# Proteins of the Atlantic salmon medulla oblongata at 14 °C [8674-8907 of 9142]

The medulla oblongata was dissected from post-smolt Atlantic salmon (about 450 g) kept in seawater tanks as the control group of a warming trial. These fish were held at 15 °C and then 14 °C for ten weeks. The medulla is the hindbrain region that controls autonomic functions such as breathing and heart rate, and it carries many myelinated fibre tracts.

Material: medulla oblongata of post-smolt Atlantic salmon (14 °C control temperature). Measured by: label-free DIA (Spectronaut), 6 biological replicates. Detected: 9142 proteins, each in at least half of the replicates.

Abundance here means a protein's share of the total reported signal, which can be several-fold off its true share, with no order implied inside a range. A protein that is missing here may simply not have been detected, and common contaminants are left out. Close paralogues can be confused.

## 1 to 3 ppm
* ALG12 – Mannosyltransferase [B5X495]
* APRIN – Androgen-induced proliferation inhibitor [B5X456]
* asap1 – arf-GAP with SH3 domain, ANK repeat and PH domain-containing protein 1 [A0A1S3LUL4]
* ASCC2 – Activating signal cointegrator 1 complex subunit 2 [C0H999]
* BRD2 – Bromodomain-containing protein 2 [A7KII9]
* calcoco2 – Calcium-binding and coiled-coil domain-containing protein 2 isoform X1 [A0A1S3Q392]
* CD027 – C4orf27 homolog [B5XGT7]
* CDC5L – Cell division cycle 5-like protein [C0H9Z2]
* cgnl1 – Cingulin-like protein 1 [A0A1S3KUJ3]
* cssa10h19orf25 – UPF0449 protein C19orf25 homolog [A0A1S3T4K2]
* ctcf – Transcriptional repressor CTCF isoform X1 [A0A1S3MN73]
* dhrs7 – Dehydrogenase/reductase SDR family member 7 [A0A1S3SPD7]
* dph2 – 2-(3-amino-3-carboxypropyl)histidine synthase subunit 2 [B5DG09]
* DPOD2 – DNA polymerase delta subunit 2 [B5X3P2]
* ENPP4 – Bis(5'-adenosyl)-triphosphatase ENPP4 isoform X1 [B5X3I9]
* ensa – Alpha-endosulfine [B5XE27]
* EXOS7 – Exosome complex exonuclease RRP42 [B5XER9]
* fam63b – Ubiquitin carboxyl-terminal hydrolase [A0A1S3KUM1]
* HDAC2 – Histone deacetylase [B5X2P6]
* ift52 – Intraflagellar transport protein 52 homolog [A0A1S3P2E6]
* ikbkb – IkappaB kinase [A0A1S3NNE1]
* k0020 – K0020 protein isoform X1 [B5X3V8]
* LIPS – Hormone-sensitive lipase [C0HA42]
* LOC100194660 – Y-box binding protein-2 isoform X1 [A0A1S3LJJ2]
* LOC100196092 – BTB/POZ domain-containing adapter for CUL3-mediated RhoA degradation protein 3 [A0A1S3PIW3]
* LOC100286553 – Heterogeneous nuclear ribonucleoprotein Q isoform X1 [A0A1S3SMS2]
* LOC100380686 – Tensin-2 isoform X1 [A0A1S3LKV9]
* LOC100380698 – Cell division cycle protein 23 homolog isoform X1 [A0A1S3L1K7]
* LOC106560275 – Exocyst complex component 1-like isoform X1 [A0A1S3KIC1]
* LOC106560533 – Myomegalin-like isoform X1 [A0A1S3KJT1]
* LOC106560849 – Cholesteryl ester transfer protein [A0A1S3KM58]
* LOC106561274 – Protein BANP [A0A1S3KPF6]
* LOC106561533 – Protein LSM14 homolog A-like isoform X1 [A0A1S3KRX6]
* LOC106561567 – Eukaryotic translation initiation factor 4 gamma 2-like [A0A1S3KR21]
* LOC106561887 – Protein FAM184A-like isoform X1 [A0A1S3KSI9]
* LOC106561969 – FAS-associated death domain protein-like [A0A1S3KTA0]
* LOC106562136 – Ubiquitin-conjugating enzyme E2 Q2-like isoform X1 [A0A1S3KUD4]
* LOC106562741 – Golgin subfamily B member 1-like [A0A1S3KX53]
* LOC106563159 – Splicing factor, suppressor of white-apricot homolog isoform X1 [A0A1S3KYV7]
* LOC106563702 – RNA-binding protein 4-like [A0A1S3L219]
* LOC106564542 – Activating transcription factor 7-interacting protein 1-like isoform X1 [A0A1S3L594]
* LOC106564747 – WAS/WASL-interacting protein family member 2-like [A0A1S3L7T8]
* LOC106564822 – Protein dpy-30 homolog isoform X1 [A0A1S3L6Y5]
* LOC106564836 – ESF1 homolog [A0A1S3L719]
* LOC106565072 – Vesicle-associated membrane protein-associated protein B-like isoform X1 [A0A1S3L873]
* LOC106565096 – Phosphatidylinositol 4-phosphate 3-kinase C2 domain-containing subunit beta-like [A0A1S3L8I5]
* LOC106565131 – SUZ domain-containing protein 1 [A0A1S3LA67]
* LOC106565225 – V-set and transmembrane domain-containing protein 2-like protein [A0A1S3LAS2]
* LOC106565595 – ATP-dependent RNA helicase DQX1-like [A0A1S3LC11]
* LOC106565831 – EGF domain-specific O-linked N-acetylglucosamine transferase-like [A0A1S3LD40]
* LOC106566639 – Glutamine-rich protein 1-like isoform X1 [A0A1S3LHB0]
* LOC106567832 – RING finger protein 214-like [A0A1S3LQ09]
* LOC106567888 – Protein POF1B-like isoform X1 [A0A1S3LQT1]
* LOC106568037 – Nectin-3-like protein [A0A1S3LRM5]
* LOC106568093 – Junction-mediating and -regulatory protein-like [A0A1S3LRM4]
* LOC106568118 – Protocadherin gamma-B7-like [A0A1S3LRL7]
* LOC106568245 – Armadillo repeat protein deleted in velo-cardio-facial syndrome-like [A0A1S3LSG8]
* LOC106568322 – Protein transport protein Sec31A-like isoform X1 [A0A1S3LTY8]
* LOC106568328 – Enolase-phosphatase E1 [A0A1S3LT56]
* LOC106568704 – Arf-GAP domain and FG repeat-containing protein 1-like isoform X1 [A0A1S3LVZ1]
* LOC106568935 – Calsyntenin-2-like isoform X1 [A0A1S3LWP0]
* LOC106569121 – RB1-inducible coiled-coil protein 1-like isoform X1 [A0A1S3LXJ8]
* LOC106569213 – HECT-type E3 ubiquitin transferase [A0A1S3LYR4]
* LOC106569474 – DNA replication licensing factor MCM6 [A0A1S3LZP6]
* LOC106569634 – Cullin-3-like [A0A1S3M0F3]
* LOC106570655 – Alpha-1,3-mannosyl-glycoprotein 2-beta-N-acetylglucosaminyltransferase [A0A1S3M5Z8]
* LOC106570918 – Sorting nexin-18-like isoform X1 [A0A1S3M7P2]
* LOC106571478 – Fasciculation and elongation protein zeta-2-like isoform X1 [A0A1S3MAA2]
* LOC106571494 – Protein SOGA3-like [A0A1S3MAX8]
* LOC106571636 – BTB/POZ domain-containing protein 9 [A0A1S3MBG3]
* LOC106572045 – Properdin-like [A0A1S3MDI6]
* LOC106572152 – N-terminal EF-hand calcium-binding protein 1-like [A0A1S3MF13]
* LOC106572912 – Laminin subunit alpha-5-like [A0A1S3MIF0]
* LOC106572931 – DEP domain-containing mTOR-interacting protein-like [A0A1S3MIH4]
* LOC106573061 – CUGBP Elav-like family member 2 isoform X1 [A0A1S3MJC8]
* LOC106573200 – CCR4-NOT transcription complex subunit 1 isoform X1 [A0A1S3MK33]
* LOC106573524 – Inosine-5'-monophosphate dehydrogenase [A0A1S3MLX1]
* LOC106574532 – Autophagy-related protein 9 [A0A1S3MS23]
* LOC106574638 – Type I inositol 3,4-bisphosphate 4-phosphatase-like [A0A1S3MSE6]
* LOC106575705 – Probable 8-oxo-dGTP diphosphatase NUDT15 [A0A1S3MXL5]
* LOC106576039 – SLIT-ROBO Rho GTPase-activating protein 1-like isoform X1 [A0A1S3MYV0]
* LOC106576237 – Serine/threonine-protein phosphatase 6 regulatory subunit 2-like isoform X1 [A0A1S3N019]
* LOC106576281 – phenylalanine 4-monooxygenase [A0A1S3N0K4]
* LOC106576628 – Serine/threonine-protein kinase WNK4-like [A0A1S3N1R6]
* LOC106576725 – Cullin-9-like isoform X1 [A0A1S3N2J1]
* LOC106576946 – Baculoviral IAP repeat-containing protein 6-like isoform X1 [A0A1S3N3C7]
* LOC106577133 – Fibroblast growth factor-binding protein 2-like [A0A1S3N5M7]
* LOC106577625 – Multiple PDZ domain protein-like isoform X1 [A0A1S3N7D5]
* LOC106577760 – PERQ amino acid-rich with GYF domain-containing protein 1-like isoform X1 [A0A1S3N7V3]
* LOC106577859 – Ras and Rab interactor 2-like isoform X1 [A0A1S3N8D0]
* LOC106578192 – Protein phosphatase methylesterase 1 [A0A1S3NB12]
* LOC106579103 – Supervillin-like isoform X1 [A0A1S3NFB2]
* LOC106579350 – Wilms tumor protein 1-interacting protein-like isoform X1 [A0A1S3NHL6]
* LOC106579373 – Transporter [A0A1S3NHG9]
* LOC106579695 – Leukocyte elastase inhibitor-like [A0A1S3NIR1]
* LOC106579835 – inositol-polyphosphate 5-phosphatase [A0A1S3NJI3]
* LOC106580127 – Disabled homolog 2-interacting protein-like isoform X1 [A0A1S3NM42]
* LOC106580150 – Nuclear receptor subfamily 2 group F member 1-A-like isoform X1 [A0A1S3NMC8]
* LOC106580171 – Glutamate receptor [A0A1S3NLW5]
* LOC106580779 – Tapasin-related protein-like [A0A1S3NQZ6]
* LOC106581052 – Elongator complex protein 6 [A0A1S3NS50]
* LOC106581193 – Ras-related protein Rab-34-like isoform X1 [A0A1S3NTM0]
* LOC106581675 – Collagen alpha-1(XVIII) chain-like isoform X2 [A0A1S3NVB5]
* LOC106581857 – Uncharacterized protein LOC106581857 isoform X1 [A0A1S3NWH4]
* LOC106582087 – alpha-1,2-Mannosidase [A0A1S3NY36]
* LOC106582158 – receptor protein-tyrosine kinase [A0A1S3PP02]
* LOC106582213 – E3 SUMO-protein ligase RanBP2-like isoform X2 [A0A1S3NYT1]
* LOC106582244 – Leucine-rich repeat and calponin homology domain-containing protein 1-like isoform X1 [A0A1S3NYY6]
* LOC106582256 – Traf2 and NCK-interacting protein kinase-like isoform X1 [A0A1S3NZA4]
* LOC106582866 – CaM kinase-like vesicle-associated protein [A0A1S3P2P8]
* LOC106583805 – Mimecan-like [A0A1S3P8G7]
* LOC106583887 – Protein dopey-1-like isoform X1 [A0A1S3P8U7]
* LOC106583938 – SAGA-associated factor 29 homolog isoform X1 [A0A1S3P929]
* LOC106583961 – Discs large homolog 1-like protein isoform X1 [A0A1S3P992]
* LOC106584146 – BMP/retinoic acid-inducible neural-specific protein 3-like [A0A1S3PA80]
* LOC106585713 – Cytoplasmic phosphatidylinositol transfer protein 1-like isoform X1 [A0A1S3PK13]
* LOC106586627 – Vang-like protein [A0A1S3PPH0]
* LOC106586904 – FTS and Hook-interacting protein homolog [A0A1S3PR60]
* LOC106587473 – Plakophilin-3-like isoform X1 [A0A1S3PUM5]
* LOC106587868 – Mortality factor 4-like protein 1 isoform X1 [B9ENI7]
* LOC106588219 – Protein PRRC2A-like isoform X1 [A0A1S3PXN4]
* LOC106588433 – Inhibitor of growth protein [A0A1S3PZ43]
* LOC106588707 – Serine/threonine-protein phosphatase 1 regulatory subunit 10 [A0A1S3Q0G8]
* LOC106588909 – Nuclear pore complex protein Nup153-like isoform X1 [A0A1S3Q1U8]
* LOC106590280 – Solute carrier family 12 member 7-like isoform X1 [A0A1S3QAZ9]
* LOC106590443 – Phospholipid-transporting ATPase [A0A1S3QAF4]
* LOC106591203 – Protein tyrosine phosphatase type IVA 3-like [A0A1S3QD62]
* LOC106591902 – Ras-associated and pleckstrin homology domains-containing protein 1-like [A0A1S3QF80]
* LOC106592334 – Lipoma-preferred partner homolog [A0A1S3QIG8]
* LOC106593278 – Epidermal growth factor receptor kinase substrate 8-like protein 2 [A0A1S3QJB2]
* LOC106593683 – Tripartite motif-containing protein 16-like [A0A1S3QMC2]
* LOC106593808 – Neuroblastoma-amplified sequence-like [A0A1S3QKU5]
* LOC106596204 – Glutamate receptor ionotropic, NMDA 2A-like [A0A1S3QSF9]
* LOC106599269 – tRNA selenocysteine-associated protein 1 [A0A1S3R0K0]
* LOC106599977 – SURP and G-patch domain-containing protein 1-like [A0A1S3R4K7]
* LOC106600544 – Uncharacterized protein isoform X1 [A0A1S3R6I0]
* LOC106600823 – Protein CASC3 [A0A1S3R8B2]
* LOC106600940 – carnitine O-palmitoyltransferase [A0A1S3R8P3]
* LOC106601396 – E3 ubiquitin-protein ligase [A0A1S3R9L0]
* LOC106601417 – Cerebellar degeneration-related protein 2-like [A0A1S3R9R7]
* LOC106602845 – Rap1 GTPase-activating protein 2-like isoform X1 [A0A1S3RG39]
* LOC106603068 – Serine/arginine repetitive matrix protein 1-like isoform X1 [A0A1S3RHE5]
* LOC106603380 – Glutamate receptor [A0A1S3RJJ5]
* LOC106603746 – Double C2-like domain-containing protein [A0A1S3RLS8]
* LOC106604062 – Inhibitor of apoptosis protein-like isoform X1 [A0A1S3RNJ4]
* LOC106604316 – RUN and FYVE domain-containing protein 1-like isoform X1 [A0A1S3RPQ3]
* LOC106604453 – Protein diaphanous homolog 2-like [A0A1S3RQM7]
* LOC106606547 – SUN domain-containing protein 1-like isoform X1 [A0A1S3S1L4]
* LOC106606694 – Delphilin-like [A0A1S3S2A8]
* LOC106607147 – Trinucleotide repeat-containing gene 6B protein-like [A0A1S3S4G5]
* LOC106607361 – Insulin-like growth factor-binding protein complex acid labile subunit [A0A1S3S5X3]
* LOC106607646 – non-specific serine/threonine protein kinase [A0A1S3S7G4]
* LOC106608040 – Phosphoinositide phospholipase C [A0A1S3SA07]
* LOC106608197 – Bifunctional lysine-specific demethylase and histidyl-hydroxylase [A0A1S3SAX4]
* LOC106608889 – Ras and Rab interactor 2-like [A0A1S3SDY8]
* LOC106608894 – RNA-binding protein 4B-like isoform X1 [A0A1S3SDZ5]
* LOC106609740 – Neuron navigator 3-like isoform X1 [A0A1S3SIL9]
* LOC106610887 – MARCKS-related protein-like [A0A1S3SNW1]
* LOC106611037 – Tetratricopeptide repeat protein 8-like isoform X1 [A0A1S3SPR4]
* LOC106611142 – Transmembrane protein 87A-like [A0A1S3SQ93]
* LOC106611539 – LIM and calponin homology domains-containing protein 1-like isoform X1 [A0A1S3SSI8]
* LOC106611549 – Prominin-1-A-like isoform X1 [A0A1S3SSK7]
* LOC106611696 – FERM and PDZ domain-containing protein 1-like isoform X1 [A0A1S3STI2]
* LOC106611830 – Protocadherin gamma-C3-like [A0A1S3SU87]
* LOC106612090 – Serine-rich adhesin for platelets-like [A0A1S3SVN8]
* LOC106612146 – C4b-binding protein alpha chain-like isoform X1 [A0A1S3SW18]
* LOC106612208 – FERM and PDZ domain-containing protein 3-like isoform X1 [A0A1S3SWD2]
* LOC106612271 – Uncharacterized protein pld7 isoform X1 [A0A1S3SWN7]
* LOC106612410 – choline-phosphate cytidylyltransferase [A0A1S3SXB4]
* LOC106613666 – Unconventional myosin-IXb-like isoform X1 [A0A1S3T4W5]
* LOC106613701 – Amino acid transporter [A0A1S3T538]
* LOC106613712 – Fibrillin-2-like [A0A1S3T556]
* LOC106613800 – Transducin-like enhancer protein 4 isoform X1 [A0A1S3T5M9]
* LOC106613881 – Leucine-rich repeat-containing protein 7-like isoform X1 [A0A1S3T641]
* med4 – Mediator of RNA polymerase II transcription subunit 4 [A0A1S3NZ01]
* meis2 – Homeobox protein Meis2 isoform X1 [A0A1S3R9X5]
* MIME – Mimecan [B5X6F3]
* naglu – Alpha-N-acetylglucosaminidase isoform X1 [A0A1S3NFL2]
* nat10 – RNA cytidine acetyltransferase [A0A1S3MJU0]
* ndufaf1 – Complex I intermediate-associated protein 30, mitochondrial [A0A1S3QVX9]
* nos1 – Nitric oxide synthase [A0A1S3NJT5]
* PDCD4 – Programmed cell death protein 4 [B5X243]
* PHS1 – Very-long-chain (3R)-3-hydroxyacyl-CoA dehydratase [B5XG51]
* pid1 – PTB-containing, cubilin and LRP1-interacting protein [A0A1S3SYA7]
* pitpnm2 – Membrane-associated phosphatidylinositol transfer protein 2 isoform X1 [A0A1S3NNF8]
* pm20d2 – Peptidase M20 domain-containing protein 2 [A0A1S3S7W2]
* PNGF – Peptide-N4-N-acetyl-beta-D- glucosaminylasparagine amidase F precursor [C0H9P8]
* ppcdc – Phosphopantothenoylcysteine decarboxylase [A0A1S3PE40]
* ppip5k1 – Inositol hexakisphosphate and diphosphoinositol-pentakisphosphate kinase [A0A1S3KNG9]
* PSN2 – Presenilin [B5X1U6]
* rcn2 – Reticulocalbin-2 [A0A1S3MLL2]
* rl15 – Ribosomal protein L15 [B5DGV3]
* ror2 – Tyrosine-protein kinase transmembrane receptor ROR2 isoform X1 [A0A1S3MD94]
* st2s2 – Sulfotransferase [B5X695]
* st3gal2 – CMP-N-acetylneuraminate-beta-galactosamide- alpha-2,3-sialyltransferase 2 isoform X2 [A0A1S3KM73]
* st8sia4 – CMP-N-acetylneuraminate-poly-alpha-2, 8-sialyltransferase [A0A1S3MB57]
* tarbp1 – Probable methyltransferase TARBP1 [A0A1S3T4M4]
* tbc1d4 – TBC1 domain family member 4 isoform X1 [A0A1S3NUY5]
* tbkbp1 – TANK-binding kinase 1-binding protein 1 [A0A1S3Q3L3]
* tmem63c – Calcium permeable stress-gated cation channel 1 [A0A1S3QJI2]
* TOE1 – Target of EGR1 protein 1 [B5X2G8]
* TRM61 – tRNA (adenine(58)-N(1))-methyltransferase catalytic subunit TRMT61A [B5X418]
* TXND9 – Thioredoxin domain-containing protein 9 [B5XD78]
* ubr7 – E3 ubiquitin-protein ligase UBR7 isoform X1 [A0A1S3MB48]
* UPP – Uracil phosphoribosyltransferase [B5XB68]
* ythdc1 – YTH domain-containing family protein [A0A1S3MHL5]
* zc3h18 – Zinc finger CCCH domain-containing protein 18 [A0A1S3KN44]
* ZMIZ2 – Zinc finger MIZ domain-containing protein 2 [C0HA05]

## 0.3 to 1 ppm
* ANC5 – Anaphase-promoting complex subunit 5 [C0H8Y6]
* brd8 – Bromodomain-containing protein 8 isoform X1 [A0A1S3L2Q8]
* clcc1 – Chloride channel CLIC-like protein 1 [A0A1S3MUG1]
* CSRP2 – Cysteine and glycine-rich protein 2 [B5X6P9]
* LOC106563126 – Niban-like protein 1 [A0A1S3KZ32]
* LOC106564832 – Nidogen-1-like [A0A1S3L701]
* LOC106566833 – Properdin-like [A0A1S3LII4]
* LOC106567080 – Tetraspanin-31-like [A0A1S3LKR0]
* LOC106567235 – G-patch domain and KOW motifs-containing protein [A0A1S3LLA5]
* LOC106567584 – Calpain-5-like [A0A1S3LPR5]
* LOC106568029 – 60S ribosomal protein L36a-like [A0A1S3LRQ9]
* LOC106573694 – Cirhin-like isoform X1 [A0A1S3MNN5]
* LOC106573866 – Large subunit GTPase 1 homolog [A0A1S3MNJ7]
* LOC106574954 – Histone-lysine N-methyltransferase SETDB1-B-like [A0A1S3MUY0]
* LOC106581410 – Protein NLRC3-like isoform X1 [A0A1S3NUK7]
* LOC106585350 – Annexin [A0A1S3PH49]
* LOC106586120 – Histone deacetylase [A0A1S3PLJ1]
* LOC106586901 – Nucleoporin NUP53 [A0A1S3PR00]
* LOC106588658 – Nuclear inhibitor of protein phosphatase 1-like [A0A1S3Q067]
* LOC106589650 – PHD finger protein 10 [A0A1S3Q7I8]
* LOC106603709 – Remodeling and spacing factor 1-like [A0A1S3RLJ6]
* LOC106604078 – Uracil phosphoribosyltransferase homolog [A0A1S3RQE7]
* LOC106607748 – Low-density lipoprotein receptor-related protein 11-like isoform X1 [A0A1S3S850]
* LOC106610306 – Caspase-6-like isoform X1 [A0A1S3SL42]
* nol6 – Nucleolar protein 6 [A0A1S3PJS3]
* tenm2 – Teneurin-2 isoform X1 [A0A1S3RMU9]